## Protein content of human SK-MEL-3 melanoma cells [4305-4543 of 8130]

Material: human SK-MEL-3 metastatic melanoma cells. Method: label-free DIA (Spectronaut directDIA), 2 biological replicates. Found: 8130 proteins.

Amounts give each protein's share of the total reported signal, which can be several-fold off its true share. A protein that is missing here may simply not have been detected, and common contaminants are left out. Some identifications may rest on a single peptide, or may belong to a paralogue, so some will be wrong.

Gene	Accession	Protein	Amount (ppm)	Detected in
CBLL1	Q75N03	E3 ubiquitin-protein ligase Hakai	24	2/2
NDC1	Q9BTX1	Nucleoporin NDC1	24	2/2
NCAPG	Q9BPX3	Condensin complex subunit 3	24	2/2
MBD2	Q9UBB5	Methyl-CpG-binding domain protein 2	24	2/2
SMG8	Q8ND04	Nonsense-mediated mRNA decay factor SMG8	24	2/2
SQLE	Q14534	Squalene monooxygenase	24	2/2
MEAF6	Q9HAF1	Chromatin modification-related protein MEAF6	24	2/2
OSBPL3	Q9H4L5	Oxysterol-binding protein-related protein 3	24	2/2
TUBGCP2	Q9BSJ2	Gamma-tubulin complex component 2	24	2/2
SLC25A14	O95258	Brain mitochondrial carrier protein 1	24	2/2
DHRS1	Q96LJ7	Dehydrogenase/reductase SDR family member 1	24	2/2
IRF2BP1	Q8IU81	Interferon regulatory factor 2-binding protein 1	24	2/2
DDX60	Q8IY21	Probable ATP-dependent RNA helicase DDX60	24	2/2
RABEP2	Q9H5N1	Rab GTPase-binding effector protein 2	24	2/2
TBC1D5	Q92609	TBC1 domain family member 5	24	2/2
TCEAL3	Q969E4	Transcription elongation factor A protein-like 3	24	2/2
PHLDA1	Q8WV24	Pleckstrin homology-like domain family A member 1	24	2/2
SLC39A3	Q9BRY0	Zinc transporter ZIP3	24	2/2
RANBP9	Q96S59	Ran-binding protein 9	24	2/2
MKLN1	Q9UL63	Muskelin	24	2/2
L3HYPDH	Q96EM0	Trans-3-hydroxy-L-proline dehydratase	24	2/2
GPCPD1	Q9NPB8	Glycerophosphocholine phosphodiesterase GPCPD1	24	2/2
BORCS5	Q969J3	BLOC-1-related complex subunit 5	24	2/2
TPRG1L	Q5T0D9	Tumor protein p63-regulated gene 1-like protein	24	2/2
MRTFB	Q9ULH7	Myocardin-related transcription factor B	24	2/2
PECR	Q9BY49	Peroxisomal trans-2-enoyl-CoA reductase	24	2/2
RNF24	Q9Y225	RING finger protein 24	23	2/2
AGL	P35573	Glycogen debranching enzyme	23	2/2
MBD1	Q9UIS9	Methyl-CpG-binding domain protein 1	23	2/2
LIG1	P18858	DNA ligase 1	23	2/2
ZNF106	Q9H2Y7	Zinc finger protein 106	23	2/2
LTN1	O94822	E3 ubiquitin-protein ligase listerin	23	2/2
RBM7	Q9Y580	RNA-binding protein 7	23	2/2
DNMT3A	Q9Y6K1	DNA (cytosine-5)-methyltransferase 3A	23	2/2
ATF7	P17544	Cyclic AMP-dependent transcription factor ATF-7	23	2/2
SUN1	O94901	SUN domain-containing protein 1	23	2/2
BOD1	Q96IK1	Biorientation of chromosomes in cell division protein 1	23	2/2
POLR2D	O15514	DNA-directed RNA polymerase II subunit RPB4	23	2/2
PI4KA	P42356	Phosphatidylinositol 4-kinase alpha	23	2/2
ZMYM2	Q9UBW7	Zinc finger MYM-type protein 2	23	2/2
RNF7	Q9UBF6	RING-box protein 2	23	2/2
CHTOP	Q9Y3Y2	Chromatin target of PRMT1 protein	23	2/2
ERC1	Q8IUD2	ELKS/Rab6-interacting/CAST family member 1	23	2/2
MED1	Q15648	Mediator of RNA polymerase II transcription subunit 1	23	2/2
DGUOK	Q16854	Deoxyguanosine kinase, mitochondrial	23	2/2
GTF2A1	P52655	Transcription initiation factor IIA subunit 1	23	2/2
RAB34	Q9BZG1	Ras-related protein Rab-34	23	2/2
WDR46	O15213	WD repeat-containing protein 46	23	2/2
PTPRJ	Q12913	Receptor-type tyrosine-protein phosphatase eta	23	2/2
TMLHE	Q9NVH6	Trimethyllysine dioxygenase, mitochondrial	23	2/2
GTF2H4	Q92759	General transcription factor IIH subunit 4	23	2/2
MYEF2	Q9P2K5	Myelin expression factor 2	23	2/2
TBC1D13	Q9NVG8	TBC1 domain family member 13	23	2/2
MLLT1	Q03111	Protein ENL	23	2/2
KRAS	P01116	GTPase KRas	23	2/2
LXN	Q9BS40	Latexin	23	2/2
TMEM101	Q96IK0	Transmembrane protein 101	23	2/2
NUDT11	Q96G61	Diphosphoinositol polyphosphate phosphohydrolase 3-beta	23	2/2
CCDC127	Q96BQ5	Coiled-coil domain-containing protein 127	23	2/2
TAOK1	Q7L7X3	Serine/threonine-protein kinase TAO1	23	2/2
PRKD3	O94806	Serine/threonine-protein kinase D3	23	2/2
ARHGDIB	P52566	Rho GDP-dissociation inhibitor 2	23	2/2
PIK3R1	P27986	Phosphatidylinositol 3-kinase regulatory subunit alpha	23	2/2
PCBD1	P61457	Pterin-4-alpha-carbinolamine dehydratase	23	2/2
PARVB	Q9HBI1	Beta-parvin	23	2/2
ZFAND6	Q6FIF0	AN1-type zinc finger protein 6	23	2/2
MTMR2	Q13614	Phosphatidylinositol-3,5-bisphosphate 3-phosphatase MTMR2	23	2/2
INTS15	Q96N11	Integrator complex subunit 15	23	2/2
MSH3	P20585	DNA mismatch repair protein Msh3	23	2/2
AGFG2	O95081	Arf-GAP domain and FG repeat-containing protein 2	23	2/2
KEAP1	Q14145	Kelch-like ECH-associated protein 1	23	2/2
RABGAP1	Q9Y3P9	Rab GTPase-activating protein 1	23	2/2
VPS41	P49754	Vacuolar protein sorting-associated protein 41 homolog	23	2/2
AKT2	P31751	RAC-beta serine/threonine-protein kinase	23	2/2
NKAP	Q8N5F7	NF-kappa-B-activating protein	23	2/2
CEMIP2	Q9UHN6	Cell surface hyaluronidase CEMIP2	23	2/2
QTRT2	Q9H974	Queuine tRNA-ribosyltransferase accessory subunit 2	23	2/2
MKRN1	Q9UHC7	E3 ubiquitin-protein ligase makorin-1	23	2/2
URI1	O94763	Unconventional prefoldin RPB5 interactor 1	23	2/2
ECE1	P42892	Endothelin-converting enzyme 1	23	2/2
NAXD	Q8IW45	ATP-dependent (S)-NAD(P)H-hydrate dehydratase	23	2/2
TIMM29	Q9BSF4	Mitochondrial import inner membrane translocase subunit Tim29	23	2/2
RAPGEF4	Q8WZA2	Rap guanine nucleotide exchange factor 4	23	2/2
COX14	Q96I36	Cytochrome c oxidase assembly protein COX14	23	2/2
RAB20	Q9NX57	Ras-related protein Rab-20	23	2/2
BLOC1S1	P78537	Biogenesis of lysosome-related organelles complex 1 subunit 1	23	2/2
NAA30	Q147X3	N-alpha-acetyltransferase 30	23	2/2
UTP20	O75691	Small subunit processome component 20 homolog	23	2/2
UBAP2	Q5T6F2	Ubiquitin-associated protein 2	23	2/2
WTAP	Q15007	Pre-mRNA-splicing regulator WTAP	23	2/2
TRAPPC1	Q9Y5R8	Trafficking protein particle complex subunit 1	23	2/2
EXOC6	Q8TAG9	Exocyst complex component 6	23	2/2
YIF1B	Q5BJH7	Protein YIF1B	23	2/2
USP8	P40818	Ubiquitin carboxyl-terminal hydrolase 8	23	2/2
RBBP6	Q7Z6E9	E3 ubiquitin-protein ligase RBBP6	23	2/2
EAPP	Q56P03	E2F-associated phosphoprotein	23	2/2
ANKMY2	Q8IV38	Ankyrin repeat and MYND domain-containing protein 2	23	2/2
GLMN	Q92990	Glomulin	23	2/2
AP5S1	Q9NUS5	AP-5 complex subunit sigma-1	23	2/2
SDE2	Q6IQ49	Splicing regulator SDE2	23	2/2
ADGRG6	Q86SQ4	Adhesion G-protein coupled receptor G6	22	1/2
SNX18	Q96RF0	Sorting nexin-18	22	2/2
CEACAM1	P13688	Cell adhesion molecule CEACAM1	22	2/2
TMEM9B	Q9NQ34	Transmembrane protein 9B	22	2/2
OSBPL11	Q9BXB4	Oxysterol-binding protein-related protein 11	22	2/2
VIPAS39	Q9H9C1	Spermatogenesis-defective protein 39 homolog	22	2/2
PPP1R11	O60927	E3 ubiquitin-protein ligase PPP1R11	22	2/2
TTC9C	Q8N5M4	Tetratricopeptide repeat protein 9C	22	2/2
FZD3	Q9NPG1	Frizzled-3	22	2/2
SLC7A6OS	Q96CW6	Probable RNA polymerase II nuclear localization protein SLC7A6OS	22	2/2
PIK3C2A	O00443	Phosphatidylinositol 4-phosphate 3-kinase C2 domain-containing subunit alpha	22	2/2
BCL7B	Q9BQE9	B-cell CLL/lymphoma 7 protein family member B	22	2/2
MINK1	Q8N4C8	Misshapen-like kinase 1	22	2/2
NSMCE4A	Q9NXX6	Non-structural maintenance of chromosomes element 4 homolog A	22	2/2
GNAQ	P50148	Guanine nucleotide-binding protein G(q) subunit alpha	22	2/2
GEMIN4	P57678	Gem-associated protein 4	22	2/2
GLE1	Q53GS7	mRNA export factor GLE1	22	2/2
TK2	O00142	Thymidine kinase 2, mitochondrial	22	2/2
KCTD5	Q9NXV2	BTB/POZ domain-containing protein KCTD5	22	2/2
CXADR	P78310	Coxsackievirus and adenovirus receptor	22	2/2
TNKS1BP1	Q9C0C2	182 kDa tankyrase-1-binding protein	22	2/2
SLC26A2	P50443	Sulfate transporter	22	2/2
PAXX	Q9BUH6	Protein PAXX	22	2/2
ESS2	Q96DF8	Splicing factor ESS-2 homolog	22	2/2
NFKBIL1	Q9UBC1	NF-kappa-B inhibitor-like protein 1	22	2/2
UBL7	Q96S82	Ubiquitin-like protein 7	22	2/2
DHX29	Q7Z478	ATP-dependent RNA helicase DHX29	22	2/2
SERINC3	Q13530	Serine incorporator 3	22	2/2
PEX3	P56589	Peroxisomal biogenesis factor 3	22	2/2
STAT5B	P51692	Signal transducer and activator of transcription 5B	22	2/2
COMMD3	Q9UBI1	COMM domain-containing protein 3	22	2/2
PTGR1	Q14914	Prostaglandin reductase 1	22	2/2
DLC1	Q96QB1	Rho GTPase-activating protein 7	22	2/2
RINT1	Q6NUQ1	RAD50-interacting protein 1	22	2/2
STX5	Q13190	Syntaxin-5	22	2/2
PCCB	P05166	Propionyl-CoA carboxylase beta chain, mitochondrial	22	2/2
TACC3	Q9Y6A5	Transforming acidic coiled-coil-containing protein 3	22	2/2
KIF2C	Q99661	Kinesin-like protein KIF2C	22	2/2
NCOR1	O75376	Nuclear receptor corepressor 1	22	2/2
TRUB1	Q8WWH5	Pseudouridylate synthase TRUB1	22	2/2
MFAP1	P55081	Microfibrillar-associated protein 1	22	2/2
GALNT14	Q96FL9	Polypeptide N-acetylgalactosaminyltransferase 14	22	2/2
RETREG2	Q8NC44	Reticulophagy regulator 2	22	2/2
POLG	P54098	DNA polymerase subunit gamma-1	22	2/2
ALDH1L2	Q3SY69	Mitochondrial 10-formyltetrahydrofolate dehydrogenase	22	2/2
GGPS1	O95749	Geranylgeranyl pyrophosphate synthase	22	2/2
PGS1	Q32NB8	CDP-diacylglycerol--glycerol-3-phosphate 3-phosphatidyltransferase, mitochondrial	22	2/2
ATF1	P18846	Cyclic AMP-dependent transcription factor ATF-1	22	2/2
COMMD10	Q9Y6G5	COMM domain-containing protein 10	22	2/2
ASF1B	Q9NVP2	Histone chaperone ASF1B	22	2/2
PEX6	Q13608	Peroxisomal ATPase PEX6	22	2/2
DHX38	Q92620	Pre-mRNA-splicing factor ATP-dependent RNA helicase PRP16	22	2/2
TMEM184C	Q9NVA4	Transmembrane protein 184C	22	2/2
OXNAD1	Q96HP4	Oxidoreductase NAD-binding domain-containing protein 1	22	2/2
DOCK10	Q96BY6	Dedicator of cytokinesis protein 10	22	2/2
PLEKHM2	Q8IWE5	Pleckstrin homology domain-containing family M member 2	22	2/2
RPAP1	Q9BWH6	RNA polymerase II-associated protein 1	22	2/2
SIPA1	Q96FS4	Signal-induced proliferation-associated protein 1	22	2/2
PPP6R2	O75170	Serine/threonine-protein phosphatase 6 regulatory subunit 2	22	2/2
ITGB5	P18084	Integrin beta-5	22	2/2
MRPL40	Q9NQ50	Large ribosomal subunit protein mL40	22	2/2
ASDURF	L0R819	ASNSD1 upstream open reading frame protein	22	2/2
PROS1	P07225	Vitamin K-dependent protein S	22	2/2
TAF9	Q16594	Transcription initiation factor TFIID subunit 9	22	2/2
CREG1	O75629	Protein CREG1	22	2/2
RABGGTB	P53611	Geranylgeranyl transferase type-2 subunit beta	22	2/2
ZMAT2	Q96NC0	Zinc finger matrin-type protein 2	22	2/2
PCYOX1L	Q8NBM8	Prenylcysteine oxidase 1-like	22	2/2
HIRIP3	Q9BW71	HIRA-interacting protein 3	22	2/2
ACSF3	Q4G176	Malonate--CoA ligase ACSF3, mitochondrial	22	2/2
ATG13	O75143	Autophagy-related protein 13	22	2/2
MRPL52	Q86TS9	Large ribosomal subunit protein mL52	22	2/2
CDC42BPA	Q5VT25	Serine/threonine-protein kinase MRCK alpha	22	2/2
ZZEF1	O43149	Zinc finger ZZ-type and EF-hand domain-containing protein 1	22	2/2
RIGI	O95786	Antiviral innate immune response receptor RIG-I	22	2/2
UBE2G1	P62253	Ubiquitin-conjugating enzyme E2 G1	22	2/2
TUBGCP3	Q96CW5	Gamma-tubulin complex component 3	22	2/2
MAN2A1	Q16706	Alpha-mannosidase 2	22	2/2
KAT7	O95251	Histone acetyltransferase KAT7	21	2/2
DNMT1	P26358	DNA (cytosine-5)-methyltransferase 1	21	2/2
MT2A	P02795	Metallothionein-2	21	2/2
SSH1	Q8WYL5	Protein phosphatase Slingshot homolog 1	21	2/2
TMEM38B	Q9NVV0	Trimeric intracellular cation channel type B	21	2/2
SCRN2	Q96FV2	Secernin-2	21	2/2
TAF6	P49848	Transcription initiation factor TFIID subunit 6	21	2/2
POM121	Q96HA1	Nuclear envelope pore membrane protein POM 121	21	2/2
MYO9B	Q13459	Unconventional myosin-IXb	21	2/2
TYMS	P04818	Thymidylate synthase	21	2/2
GNPTAB	Q3T906	N-acetylglucosamine-1-phosphotransferase subunits alpha/beta	21	2/2
VAT1L	Q9HCJ6	Synaptic vesicle membrane protein VAT-1 homolog-like	21	2/2
SFSWAP	Q12872	Splicing factor, suppressor of white-apricot homolog	21	2/2
UBR7	Q8N806	Putative E3 ubiquitin-protein ligase UBR7	21	2/2
RCOR3	Q9P2K3	REST corepressor 3	21	2/2
SELENOO	Q9BVL4	Protein adenylyltransferase SelO, mitochondrial	21	2/2
MAX	P61244	Protein max	21	2/2
SCLY	Q96I15	Selenocysteine lyase	21	2/2
WDHD1	O75717	WD repeat and HMG-box DNA-binding protein 1	21	2/2
FAM118B	Q9BPY3	Protein FAM118B	21	2/2
KIAA1143	Q96AT1	Uncharacterized protein KIAA1143	21	2/2
PFKFB4	Q16877	6-phosphofructo-2-kinase/fructose-2,6-bisphosphatase 4	21	2/2
NOPCHAP1	Q8N5I9	NOP protein chaperone 1	21	2/2
OSBPL2	Q9H1P3	Oxysterol-binding protein-related protein 2	21	2/2
RPF1	Q9H9Y2	Ribosome production factor 1	21	2/2
NCALD	P61601	Neurocalcin-delta	21	2/2
C5orf22	Q49AR2	UPF0489 protein C5orf22	21	2/2
SLC17A5	Q9NRA2	Sialin	21	2/2
B4GALT6	Q9UBX8	Beta-1,4-galactosyltransferase 6	21	2/2
LGALS8	O00214	Galectin-8	21	2/2
KIF13A	Q9H1H9	Kinesin-like protein KIF13A	21	2/2
EPB41	P11171	Protein 4.1	21	2/2
FAM219A	Q8IW50	Protein FAM219A	21	2/2
EMP3	P54852	Epithelial membrane protein 3	21	2/2
CKS1B	P61024	Cyclin-dependent kinases regulatory subunit 1	21	2/2
PRKD2	Q9BZL6	Serine/threonine-protein kinase D2	21	2/2
SMARCAD1	Q9H4L7	SWI/SNF-related matrix-associated actin-dependent regulator of chromatin subfamily A containing DEAD/H box 1	21	2/2
MCMBP	Q9BTE3	Mini-chromosome maintenance complex-binding protein	21	2/2
SLC30A9	Q6PML9	Proton-coupled zinc antiporter SLC30A9, mitochondrial	21	2/2
URB2	Q14146	Unhealthy ribosome biogenesis protein 2 homolog	21	2/2
ASCC1	Q8N9N2	Activating signal cointegrator 1 complex subunit 1	21	2/2
POLD2	P49005	DNA polymerase delta subunit 2	21	2/2
ARSB	P15848	Arylsulfatase B	21	2/2
UBXN6	Q9BZV1	UBX domain-containing protein 6	21	2/2
MARVELD1	Q9BSK0	MARVEL domain-containing protein 1	21	2/2
COMMD2	Q86X83	COMM domain-containing protein 2	21	2/2
ROCK1	Q13464	Rho-associated protein kinase 1	21	2/2
NMNAT1	Q9HAN9	Nicotinamide/nicotinic acid mononucleotide adenylyltransferase 1	21	2/2
SLC9A6	Q92581	Sodium/hydrogen exchanger 6	21	2/2
ARMC6	Q6NXE6	Armadillo repeat-containing protein 6	21	2/2
SCRN3	Q0VDG4	Secernin-3	21	2/2
NUSAP1	Q9BXS6	Nucleolar and spindle-associated protein 1	21	2/2
KLHL7	Q8IXQ5	Kelch-like protein 7	21	2/2
RPAIN	Q86UA6	RPA-interacting protein	21	2/2
PI15	O43692	Peptidase inhibitor 15	21	2/2
CGREF1	Q99674	Cell growth regulator with EF hand domain protein 1	21	2/2
LARP4B	Q92615	La-related protein 4B	21	2/2
NUDT4B	A0A024RBG1	Diphosphoinositol polyphosphate phosphohydrolase NUDT4B	21	2/2
GNB1L	Q9BYB4	Guanine nucleotide-binding protein subunit beta-like protein 1	21	2/2
CHML	P26374	Rab proteins geranylgeranyltransferase component A 2	21	2/2
MPHOSPH6	Q99547	M-phase phosphoprotein 6	21	2/2